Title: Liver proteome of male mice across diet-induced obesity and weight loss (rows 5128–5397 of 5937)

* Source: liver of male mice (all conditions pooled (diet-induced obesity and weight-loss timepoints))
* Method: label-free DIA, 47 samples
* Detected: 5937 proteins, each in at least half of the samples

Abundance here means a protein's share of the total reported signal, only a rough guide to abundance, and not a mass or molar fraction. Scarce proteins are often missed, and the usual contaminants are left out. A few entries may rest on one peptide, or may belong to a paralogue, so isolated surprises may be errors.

* Protein IMPACT (Impact) [O55091]  3.8 ppm
* Probable RNA-binding protein EIF1AD (Eif1ad) [Q3THJ3]  3.8 ppm, found in 46 of 47
* Polyphosphoinositide phosphatase (Fig4) [Q91WF7]  3.8 ppm
* Peripherin (Prph) [P15331]  3.8 ppm
* Rho GTPase-activating protein 45 (Arhgap45) [Q3TBD2]  3.8 ppm
* Breast cancer anti-estrogen resistance protein 1 (Bcar1) [Q61140]  3.8 ppm
* Sterile alpha motif domain-containing protein 9-like (Samd9l) [Q69Z37]  3.8 ppm
* A-kinase anchor protein 10, mitochondrial (Akap10) [O88845]  3.8 ppm
* Kelch domain-containing protein 4 (Klhdc4) [Q921I2]  3.8 ppm, found in 46 of 47
* Glycerophosphocholine cholinephosphodiesterase ENPP6 (Enpp6) [Q8BGN3]  3.8 ppm, found in 37 of 47
* COP9 signalosome complex subunit 7b (Cops7b) [Q8BV13]  3.8 ppm
* Dynactin subunit 6 (Dctn6) [Q9WUB4]  3.8 ppm
* Golgi membrane protein 1 (Golm1) [Q91XA2]  3.8 ppm, found in 43 of 47
* RNA-binding motif, single-stranded-interacting protein 2 (Rbms2) [Q8VC70]  3.8 ppm
* Large subunit GTPase 1 homolog (Lsg1) [Q3UM18]  3.8 ppm
* Probable ATP-dependent RNA helicase DDX27 (Ddx27) [Q921N6]  3.8 ppm
* Dynein axonemal assembly factor 5 (Dnaaf5) [B9EJR8]  3.8 ppm
* UDP-N-acetylglucosamine transferase subunit ALG14 (Alg14) [Q9D081]  3.8 ppm
* Copine-8 (Cpne8) [Q9DC53]  3.8 ppm, found in 46 of 47
* Thyroid receptor-interacting protein 6 (Trip6) [Q9Z1Y4]  3.8 ppm, found in 46 of 47
* F-box only protein 30 (Fbxo30) [Q8BJL1]  3.7 ppm
* Sulfotransferase 1C1 (Sult1c1) [Q80VR3]  3.7 ppm, found in 29 of 47
* SWI/SNF-related matrix-associated actin-dependent regulator of chromatin subfamily A member 4 (Smarca4) [Q3TKT4]  3.7 ppm
* Peptidyl-prolyl cis-trans isomerase-like 4 (Ppil4) [Q9CXG3]  3.7 ppm
* E3 ubiquitin-protein ligase RNF170 (Rnf170) [Q8CBG9]  3.7 ppm, found in 45 of 47
* Partitioning defective 6 homolog beta (Pard6b) [Q9JK83]  3.7 ppm, found in 33 of 47
* Protein FRG1 (Frg1) [P97376]  3.7 ppm, found in 45 of 47
* Alpha-globin transcription factor CP2 (Tfcp2) [Q9ERA0]  3.7 ppm, found in 46 of 47
* Leucine-rich repeat-containing protein 41 (Lrrc41) [Q8K1C9]  3.7 ppm
* ADP-ribosylation factor-like protein 6-interacting protein 4 (Arl6ip4) [Q9JM93]  3.7 ppm
* Threonylcarbamoyladenosine tRNA methylthiotransferase (Cdkal1) [Q91WE6]  3.7 ppm, found in 41 of 47
* Patatin-like phospholipase domain-containing protein 6 (Pnpla6) [Q3TRM4]  3.7 ppm
* Dipeptidase 1 (Dpep1) [P31428]  3.7 ppm
* Vesicle transport protein GOT1B (Golt1b) [Q9CR60]  3.7 ppm
* 7SK snRNA methylphosphate capping enzyme (Mepce) [Q8K3A9]  3.7 ppm, found in 44 of 47
* Mucin-20 (Muc20) [Q8BUE7]  3.7 ppm, found in 46 of 47
* Nucleoside diphosphate kinase 6 (Nme6) [O88425]  3.7 ppm, found in 46 of 47
* ATP synthase subunit C lysine N-methyltransferase (Atpsckmt) [Q9D1Z3]  3.7 ppm, found in 42 of 47
* Structural maintenance of chromosomes flexible hinge domain-containing protein 1 (Smchd1) [Q6P5D8]  3.6 ppm, found in 45 of 47
* Rho guanine nucleotide exchange factor TIAM2 (Tiam2) [Q6ZPF3]  3.6 ppm
* SH3 domain-containing protein 19 (Sh3d19) [Q91X43]  3.6 ppm
* Cell adhesion molecule DSCAML1 (Dscaml1) [Q4VA61]  3.6 ppm, found in 43 of 47
* STE20/SPS1-related proline-alanine-rich protein kinase (Stk39) [Q9Z1W9]  3.6 ppm, found in 46 of 47
* General transcription factor IIF subunit 2 (Gtf2f2) [Q8R0A0]  3.6 ppm
* Heat shock 70 kDa protein 12B (Hspa12b) [Q9CZJ2]  3.6 ppm
* DNA replication licensing factor MCM3 (Mcm3) [P25206]  3.6 ppm
* Neuropilin-1 (Nrp1) [P97333]  3.6 ppm
* Rho GTPase-activating protein 25 (Arhgap25) [Q8BYW1]  3.6 ppm, found in 33 of 47
* Phosphatidylinositol 3,4,5-trisphosphate-dependent Rac exchanger 1 protein (Prex1) [Q69ZK0]  3.6 ppm
* Spliceosome-associated protein CWC27 homolog (Cwc27) [Q3TKY6]  3.6 ppm
* H(+)/Cl(-) exchange transporter 7 (Clcn7) [O70496]  3.6 ppm
* H-2 class II histocompatibility antigen gamma chain (Cd74) [P04441]  3.6 ppm, found in 44 of 47
* 5'-nucleotidase domain-containing protein 3 (Nt5dc3) [Q3UHB1]  3.6 ppm, found in 46 of 47
* Ral GTPase-activating protein subunit alpha-2 (Ralgapa2) [A3KGS3]  3.5 ppm
* Arylsulfatase K (Arsk) [Q9D2L1]  3.5 ppm, found in 45 of 47
* Non-lysosomal glucosylceramidase (Gba2) [Q69ZF3]  3.5 ppm
* Integrin alpha-8 (Itga8) [A2ARA8]  3.5 ppm
* Phosphatidylinositol 4-kinase beta (Pi4kb) [Q8BKC8]  3.5 ppm
* Ribonuclease H2 subunit B (Rnaseh2b) [Q80ZV0]  3.5 ppm
* RNA-binding protein 5 (Rbm5) [Q91YE7]  3.5 ppm
* Ras association domain-containing protein 6 (Rassf6) [Q80UQ2]  3.5 ppm
* Mediator of RNA polymerase II transcription subunit 23 (Med23) [Q80YQ2]  3.5 ppm
* Schlafen family member 5 (Slfn5) [Q8CBA2]  3.5 ppm, found in 46 of 47
* Transforming growth factor-beta receptor-associated protein 1 (Tgfbrap1) [Q3UR70]  3.5 ppm
* Rab5 GDP/GTP exchange factor (Rabgef1) [Q9JM13]  3.5 ppm, found in 42 of 47
* Alpha-1-acid glycoprotein 2 (Orm2) [P07361]  3.5 ppm, found in 34 of 47
* Polycomb protein EED (Eed) [Q921E6]  3.5 ppm
* tRNA (guanine(10)-N(2))-methyltransferase TRMT11 (Trmt11) [Q9CWH5]  3.5 ppm
* ARF GTPase-activating protein GIT2 (Git2) [Q9JLQ2]  3.5 ppm
* Alpha-2-macroglobulin-P (A2m) [Q6GQT1]  3.5 ppm, found in 40 of 47
* Negative elongation factor A (Nelfa) [Q8BG30]  3.5 ppm
* Sodium/hydrogen exchanger 8 (Slc9a8) [Q8R4D1]  3.5 ppm, found in 33 of 47
* Serine/threonine-protein kinase B-raf (Braf) [P28028]  3.5 ppm, found in 34 of 47
* RNA-binding protein 28 (Rbm28) [Q8CGC6]  3.5 ppm, found in 43 of 47
* RNA polymerase II-associated protein 1 (Rpap1) [Q80TE0]  3.4 ppm
* DNA-directed RNA polymerase II subunit GRINL1A (Polr2m) [Q6P6I6]  3.4 ppm
* Nucleolar protein 6 (Nol6) [Q8R5K4]  3.4 ppm
* Hepatocyte growth factor receptor (Met) [P16056]  3.4 ppm
* Probable phospholipid-transporting ATPase IIB (Atp9b) [P98195]  3.4 ppm
* Zinc fingers and homeoboxes protein 2 (Zhx2) [Q8C0C0]  3.4 ppm
* Unconventional myosin-Vb (Myo5b) [P21271]  3.4 ppm
* 6-phosphofructo-2-kinase/fructose-2,6-bisphosphatase 2 (Pfkfb2) [P70265]  3.4 ppm, found in 46 of 47
* Volume-regulated anion channel subunit LRRC8A (Lrrc8a) [Q80WG5]  3.4 ppm, found in 45 of 47
* E3 ubiquitin-protein ligase TRIM47 (Trim47) [Q8C0E3]  3.4 ppm, found in 38 of 47
* AP-1 complex subunit gamma-like 2 (Ap1g2) [O88512]  3.4 ppm
* Heparan sulfate 2-O-sulfotransferase 1 (Hs2st1) [Q8R3H7]  3.4 ppm, found in 38 of 47
* Sialidase-3 (Neu3) [Q9JMH7]  3.4 ppm, found in 44 of 47
* Paired amphipathic helix protein Sin3a (Sin3a) [Q60520]  3.4 ppm
* DNA fragmentation factor subunit alpha (Dffa) [O54786]  3.4 ppm, found in 46 of 47
* Tyrosine-protein phosphatase non-receptor type substrate 1 (Sirpa) [P97797]  3.4 ppm
* Glutathione S-transferase P 2 (Gstp2) [P46425]  3.4 ppm
* Mitogen-activated protein kinase 8 (Mapk8) [Q91Y86]  3.4 ppm
* Focadhesin (Focad) [A2AKG8]  3.4 ppm
* Atlastin-1 (Atl1) [Q8BH66]  3.4 ppm, found in 46 of 47
* Breakpoint cluster region protein (Bcr) [Q6PAJ1]  3.4 ppm
* BLOC-1-related complex subunit 6 (Borcs6) [Q9D6W8]  3.4 ppm, found in 43 of 47
* Striatin-interacting protein 1 (Strip1) [Q8C079]  3.4 ppm, found in 44 of 47
* Methyl-CpG-binding domain protein 3 (Mbd3) [Q9Z2D8]  3.4 ppm
* Transmembrane protein 263 (Tmem263) [Q9DAM7]  3.4 ppm
* Armadillo repeat-containing X-linked protein 3 (Armcx3) [Q8BHS6]  3.4 ppm
* Ubiquitin carboxyl-terminal hydrolase 38 (Usp38) [Q8BW70]  3.4 ppm, found in 46 of 47
* Methylated-DNA--protein-cysteine methyltransferase (Mgmt) [P26187]  3.4 ppm
* Ras association domain-containing protein 8 (Rassf8) [Q8CJ96]  3.3 ppm
* Transcriptional repressor NF-X1 (Nfx1) [B1AY10]  3.3 ppm
* Spectrin alpha chain, erythrocytic 1 (Spta1) [P08032]  3.3 ppm
* Interferon regulatory factor 2-binding protein 2 (Irf2bp2) [E9Q1P8]  3.3 ppm
* Myosin-8 (Myh8) [P13542]  3.3 ppm, found in 45 of 47
* Interleukin-1 receptor antagonist protein (Il1rn) [P25085]  3.3 ppm, found in 41 of 47
* 3 beta-hydroxysteroid dehydrogenase/Delta 5-->4-isomerase type 2 (Hsd3b2) [P26149]  3.3 ppm, found in 41 of 47
* U3 small nucleolar RNA-associated protein 15 homolog (Utp15) [Q8C7V3]  3.3 ppm
* Endomucin (Emcn) [Q9R0H2]  3.3 ppm
* Nucleolar complex protein 4 homolog (Noc4l) [Q8BHY2]  3.3 ppm, found in 46 of 47
* Sodium/hydrogen exchanger 1 (Slc9a1) [Q61165]  3.3 ppm, found in 41 of 47
* Regulator of MON1-CCZ1 complex (Rmc1) [Q8VC42]  3.3 ppm
* Mediator of RNA polymerase II transcription subunit 30 (Med30) [Q9CQI9]  3.3 ppm, found in 38 of 47
* Nucleotide sugar transporter SLC35D2 (Slc35d2) [Q762D5]  3.3 ppm, found in 46 of 47
* Serine/threonine-protein kinase PAK 4 (Pak4) [Q8BTW9]  3.3 ppm
* Pre-mRNA-splicing factor CWC22 homolog (Cwc22) [Q8C5N3]  3.3 ppm
* Autophagy-related protein 13 (Atg13) [Q91YI1]  3.3 ppm, found in 44 of 47
* Thioredoxin reductase 3 (Txnrd3) [Q99MD6]  3.3 ppm
* Interleukin-1 receptor-associated kinase 3 (Irak3) [Q8K4B2]  3.3 ppm, found in 37 of 47
* [Pyruvate dehydrogenase [acetyl-transferring]]-phosphatase 1, mitochondrial (Pdp1) [Q3UV70]  3.3 ppm, found in 46 of 47
* SAP30-binding protein (Sap30bp) [Q02614]  3.3 ppm, found in 44 of 47
* Nuclear valosin-containing protein-like (Nvl) [Q9DBY8]  3.3 ppm
* TBC1 domain family member 23 (Tbc1d23) [Q8K0F1]  3.3 ppm, found in 39 of 47
* Ras-related protein Rab-3A (Rab3a) [P63011]  3.2 ppm
* Selenocysteine insertion sequence-binding protein 2-like (Secisbp2l) [Q6A098]  3.2 ppm
* Mitogen-activated protein kinase kinase kinase 20 (Map3k20) [Q9ESL4]  3.2 ppm
* E3 ubiquitin-protein ligase PPP1R11 (Ppp1r11) [Q8K1L5]  3.2 ppm
* Pumilio homolog 3 (Pum3) [Q8BKS9]  3.2 ppm
* Ataxin-3 (Atxn3) [Q9CVD2]  3.2 ppm
* CCAAT/enhancer-binding protein alpha (Cebpa) [P53566]  3.2 ppm
* Alpha-synuclein (Snca) [O55042]  3.2 ppm, found in 45 of 47
* Probable ATP-dependent RNA helicase DDX20 (Ddx20) [Q9JJY4]  3.2 ppm
* Queuine tRNA-ribosyltransferase catalytic subunit 1 (Qtrt1) [Q9JMA2]  3.2 ppm, found in 37 of 47
* Nonsense-mediated mRNA decay factor SMG8 (Smg8) [Q8VE18]  3.2 ppm
* Dedicator of cytokinesis protein 5 (Dock5) [B2RY04]  3.2 ppm, found in 46 of 47
* Cancer-related nucleoside-triphosphatase homolog (Ntpcr) [Q9CQA9]  3.2 ppm
* 60S ribosome subunit biogenesis protein NIP7 homolog (Nip7) [Q9CXK8]  3.2 ppm, found in 46 of 47
* Cyclin-T1 (Ccnt1) [Q9QWV9]  3.2 ppm
* E3 ubiquitin-protein ligase BRE1B (Rnf40) [Q3U319]  3.2 ppm
* Endosomal/lysosomal proton channel TMEM175 (Tmem175) [Q9CXY1]  3.2 ppm, found in 46 of 47
* Lysosomal cobalamin transporter ABCD4 (Abcd4) [O89016]  3.2 ppm, found in 46 of 47
* DCN1-like protein 2 (Dcun1d2) [Q8BZJ7]  3.2 ppm
* Src kinase-associated phosphoprotein 2 (Skap2) [Q3UND0]  3.2 ppm, found in 44 of 47
* Flap endonuclease 1 (Fen1) [P39749]  3.2 ppm
* Serine incorporator 1 (Serinc1) [Q9QZI8]  3.2 ppm
* Large ribosomal subunit protein bL33m (Mrpl33) [Q9CQP0]  3.2 ppm
* Protein-tyrosine sulfotransferase 1 (Tpst1) [O70281]  3.2 ppm, found in 41 of 47
* RNA-binding protein PNO1 (Pno1) [Q9CPS7]  3.2 ppm
* Ephexin-1 (Ngef) [Q8CHT1]  3.2 ppm
* Terminal nucleotidyltransferase 4B (Tent4b) [Q68ED3]  3.2 ppm
* POU domain, class 2, transcription factor 1 (Pou2f1) [P25425]  3.1 ppm
* Lipoprotein lipase (Lpl) [P11152]  3.1 ppm, found in 39 of 47
* Integrin beta-5 (Itgb5) [O70309]  3.1 ppm
* E3 ubiquitin-protein ligase RNF135 (Rnf135) [Q9CWS1]  3.1 ppm, found in 46 of 47
* Ig heavy chain V region MOPC 141 (P01819)  3.1 ppm, found in 45 of 47
* Helicase-like transcription factor (Hltf) [Q6PCN7]  3.1 ppm
* Immunoglobulin kappa chain variable 12-41 (Igkv12-41) [P01635]  3.1 ppm, found in 38 of 47
* Leukemia inhibitory factor receptor (Lifr) [P42703]  3.1 ppm
* Carboxypeptidase D (Cpd) [O89001]  3.1 ppm
* Vasoactive intestinal polypeptide receptor 1 (Vipr1) [P97751]  3.1 ppm, found in 45 of 47
* Cyclin-dependent kinase 7 (Cdk7) [Q03147]  3.1 ppm
* Misshapen-like kinase 1 (Mink1) [Q9JM52]  3.1 ppm
* UPF0488 protein C8orf33 homolog (Q3U6N9)  3.1 ppm, found in 43 of 47
* WD repeat and FYVE domain-containing protein 3 (Wdfy3) [Q6VNB8]  3.1 ppm
* tRNA-specific adenosine deaminase 1 (Adat1) [Q9JHI2]  3.1 ppm, found in 41 of 47
* AP-5 complex subunit zeta-1 (Ap5z1) [Q3U829]  3.1 ppm
* Transmembrane protein 82 (Tmem82) [Q8R115]  3.1 ppm, found in 25 of 47
* StAR-related lipid transfer protein 13 (Stard13) [Q923Q2]  3.1 ppm
* Chitobiosyldiphosphodolichol beta-mannosyltransferase (Alg1) [Q921Q3]  3.1 ppm, found in 46 of 47
* Metastasis-associated protein MTA3 (Mta3) [Q924K8]  3.1 ppm
* Transcription factor Sp3 (Sp3) [O70494]  3 ppm, found in 46 of 47
* Alpha/beta-tubulin-N-acetyltransferase 9 (Nat9) [Q3UG98]  3 ppm, found in 44 of 47
* Rho guanine nucleotide exchange factor 16 (Arhgef16) [Q3U5C8]  3 ppm, found in 44 of 47
* Protein NEDD1 (Nedd1) [P33215]  3 ppm
* Golgin subfamily A member 1 (Golga1) [Q9CW79]  3 ppm
* 1-phosphatidylinositol 4,5-bisphosphate phosphodiesterase gamma-2 (Plcg2) [Q8CIH5]  3 ppm, found in 45 of 47
* Calcium and integrin-binding protein 1 (Cib1) [Q9Z0F4]  3 ppm, found in 46 of 47
* Chromosome alignment-maintaining phosphoprotein 1 (Champ1) [Q8K327]  3 ppm
* Methyltransferase HEMK2 (Hemk2) [Q6SKR2]  3 ppm
* DmX-like protein 1 (Dmxl1) [Q6PNC0]  3 ppm
* Nuclear receptor corepressor 1 (Ncor1) [Q60974]  3 ppm
* Interferon-induced transmembrane protein 1 (Ifitm1) [Q9D103]  3 ppm, found in 44 of 47
* Zinc finger protein 148 (Znf148) [Q61624]  3 ppm
* Amyloid-beta A4 precursor protein-binding family A member 3 (Apba3) [O88888]  3 ppm, found in 46 of 47
* 3-hydroxy-3-methylglutaryl-coenzyme A reductase (Hmgcr) [Q01237]  3 ppm, found in 43 of 47
* Nesprin-2 (Syne2) [Q6ZWQ0]  3 ppm
* E3 ubiquitin-protein ligase UBR1 (Ubr1) [O70481]  3 ppm
* Voltage-dependent calcium channel subunit alpha-2/delta-1 (Cacna2d1) [O08532]  3 ppm, found in 38 of 47
* Calcium/manganese antiporter SLC30A10 (Slc30a10) [Q3UVU3]  3 ppm, found in 45 of 47
* Unconventional prefoldin RPB5 interactor (Uri1) [Q3TLD5]  3 ppm, found in 45 of 47
* Kelch domain-containing protein 10 (Klhdc10) [Q6PAR0]  3 ppm
* Cell growth regulator with RING finger domain protein 1 (Cgrrf1) [Q8BMJ7]  2.9 ppm
* Pyrin and HIN domain-containing protein 1 (Pyhin1) [Q8BV49]  2.9 ppm, found in 46 of 47
* Eosinophil peroxidase (Epx) [P49290]  2.9 ppm, found in 46 of 47
* Armadillo repeat-containing protein 6 (Armc6) [Q8BNU0]  2.9 ppm
* Synaptojanin-1 (Synj1) [Q8CHC4]  2.9 ppm
* Golgin subfamily A member 4 (Golga4) [Q91VW5]  2.9 ppm
* SH2 domain-containing adapter protein B (Shb) [Q6PD21]  2.9 ppm, found in 45 of 47
* Enhancer of mRNA-decapping protein 3 (Edc3) [Q8K2D3]  2.9 ppm
* Phosphatidylinositol 4,5-bisphosphate 3-kinase catalytic subunit alpha isoform (Pik3ca) [P42337]  2.9 ppm
* Echinoderm microtubule-associated protein-like 3 (Eml3) [Q8VC03]  2.9 ppm
* Cell division cycle protein 16 homolog (Cdc16) [Q8R349]  2.9 ppm
* Sphingomyelin phosphodiesterase 3 (Smpd3) [Q9JJY3]  2.9 ppm, found in 37 of 47
* Probable cysteine--tRNA ligase, mitochondrial (Cars2) [Q8BYM8]  2.9 ppm
* tRNA (guanine-N(7)-)-methyltransferase (Mettl1) [Q9Z120]  2.9 ppm, found in 44 of 47
* Guanine nucleotide-binding protein subunit alpha-14 (Gna14) [P30677]  2.9 ppm, found in 42 of 47
* DEP domain-containing protein 7 (Depdc7) [Q91WS7]  2.9 ppm
* Double-strand break repair protein MRE11 (Mre11) [Q61216]  2.9 ppm, found in 46 of 47
* Calcium uptake protein 1, mitochondrial (Micu1) [Q8VCX5]  2.9 ppm
* Nucleolar protein 11 (Nol11) [Q8BJW5]  2.9 ppm
* Leukocyte receptor cluster member 9 (Leng9) [Q8BTN6]  2.9 ppm, found in 34 of 47
* Putative ATP-dependent RNA helicase Pl10 (D1Pas1) [P16381]  2.9 ppm, found in 28 of 47
* HEAT repeat-containing protein 6 (Heatr6) [Q6P1G0]  2.9 ppm
* GATOR2 complex protein WDR24 (Wdr24) [Q8CFJ9]  2.9 ppm, found in 44 of 47
* Renin receptor (Atp6ap2) [Q9CYN9]  2.9 ppm, found in 39 of 47
* DNA polymerase delta subunit 2 (Pold2) [O35654]  2.9 ppm, found in 46 of 47
* Neurexin-1 (Nrxn1) [Q9CS84]  2.9 ppm, found in 45 of 47
* Probable ATP-dependent RNA helicase DDX28 (Ddx28) [Q9CWT6]  2.9 ppm, found in 39 of 47
* Disintegrin and metalloproteinase domain-containing protein 9 (Adam9) [Q61072]  2.9 ppm, found in 46 of 47
* Nipped-B-like protein (Nipbl) [Q6KCD5]  2.9 ppm
* Protein 4.2 (Epb42) [P49222]  2.8 ppm, found in 38 of 47
* Heat shock 70 kDa protein 12A (Hspa12a) [Q8K0U4]  2.8 ppm
* Collagen alpha-6(VI) chain (Col6a6) [Q8C6K9]  2.8 ppm, found in 42 of 47
* PDZ domain-containing protein 8 (Pdzd8) [B9EJ80]  2.8 ppm
* Methionine--tRNA ligase, mitochondrial (Mars2) [Q499X9]  2.8 ppm, found in 37 of 47
* ATP-dependent RNA helicase DDX54 (Ddx54) [Q8K4L0]  2.8 ppm, found in 37 of 47
* OTU domain-containing protein 7B (Otud7b) [B2RUR8]  2.8 ppm
* CREB-regulated transcription coactivator 2 (Crtc2) [Q3U182]  2.8 ppm, found in 41 of 47
* Centrin-2 (Cetn2) [Q9R1K9]  2.8 ppm, found in 29 of 47
* CCR4-NOT transcription complex subunit 7 (Cnot7) [Q60809]  2.8 ppm, found in 46 of 47
* DNA (cytosine-5)-methyltransferase 1 (Dnmt1) [P13864]  2.8 ppm
* Glutathione peroxidase 7 (Gpx7) [Q99LJ6]  2.8 ppm, found in 30 of 47
* ADP-ribosylation factor-related protein 1 (Arfrp1) [Q8BXL7]  2.8 ppm
* BTB/POZ domain-containing adapter for CUL3-mediated RhoA degradation protein 3 (Kctd10) [Q922M3]  2.8 ppm
* R3H domain-containing protein 2 (R3hdm2) [Q80TM6]  2.8 ppm, found in 45 of 47
* Coilin (Coil) [Q5SU73]  2.8 ppm
* Mechanosensitive cation channel TMEM63B (Tmem63b) [Q3TWI9]  2.8 ppm
* SH2 domain-containing protein 4A (Sh2d4a) [Q9D7V1]  2.8 ppm, found in 45 of 47
* Gamma-aminobutyric acid receptor-associated protein (Gabarap) [Q9DCD6]  2.8 ppm, found in 45 of 47
* Peptidyl-prolyl cis-trans isomerase C (Ppic) [P30412]  2.8 ppm, found in 31 of 47
* T-cell-specific guanine nucleotide triphosphate-binding protein 2 (Tgtp2/Tgtp1) [Q3T9E4]  2.8 ppm, found in 45 of 47
* PIH1 domain-containing protein 1 (Pih1d1) [Q9CQJ2]  2.8 ppm, found in 46 of 47
* FYN-binding protein 2 (Fyb2) [A2A995]  2.8 ppm, found in 46 of 47
* Inactive tyrosine-protein kinase PEAK1 (Peak1) [Q69Z38]  2.8 ppm
* Podocalyxin (Podxl) [Q9R0M4]  2.8 ppm, found in 46 of 47
* PHD finger protein 11 (Phf11) [A6H5X4]  2.8 ppm, found in 43 of 47
* Saccharopine dehydrogenase-like oxidoreductase (Sccpdh) [Q8R127]  2.8 ppm
* Collagen alpha-1(III) chain (Col3a1) [P08121]  2.8 ppm, found in 45 of 47
* 5-hydroxytryptamine receptor 3A (Htr3a) [P23979]  2.8 ppm, found in 43 of 47
* Protein angel homolog 2 (Angel2) [Q8K1C0]  2.8 ppm
* Periodic tryptophan protein 2 homolog (Pwp2) [Q8BU03]  2.8 ppm
* Zinc finger protein 318 (Znf318) [Q99PP2]  2.7 ppm, found in 44 of 47
* Kinase non-catalytic C-lobe domain-containing protein 1 (Kndc1) [Q0KK55]  2.7 ppm, found in 45 of 47
* Circadian locomoter output cycles protein kaput (Clock) [O08785]  2.7 ppm, found in 44 of 47
* Forkhead box protein O1 (Foxo1) [Q9R1E0]  2.7 ppm, found in 46 of 47
* PHD finger protein 6 (Phf6) [Q9D4J7]  2.7 ppm
* Nucleolar protein 14 (Nop14) [Q8R3N1]  2.7 ppm, found in 41 of 47
* FYVE, RhoGEF and PH domain-containing protein 6 (Fgd6) [Q69ZL1]  2.7 ppm
* Inhibin beta C chain (Inhbc) [P55104]  2.7 ppm, found in 36 of 47
* Regulator of G-protein signaling 10 (Rgs10) [Q9CQE5]  2.7 ppm
* Mesoderm induction early response protein 1 (Mier1) [Q5UAK0]  2.7 ppm, found in 43 of 47
* mRNA export factor GLE1 (Gle1) [Q8R322]  2.7 ppm, found in 44 of 47
* Pleckstrin homology domain-containing family G member 3 (Plekhg3) [Q4VAC9]  2.7 ppm
* Cell division cycle protein 23 homolog (Cdc23) [Q8BGZ4]  2.7 ppm, found in 40 of 47
* Sorting nexin-14 (Snx14) [Q8BHY8]  2.7 ppm, found in 46 of 47
* Solute carrier family 25 member 47 (Slc25a47) [Q6IS41]  2.7 ppm
* Inositol-tetrakisphosphate 1-kinase (Itpk1) [Q8BYN3]  2.7 ppm
* CCR4-NOT transcription complex subunit 10 (Cnot10) [Q8BH15]  2.7 ppm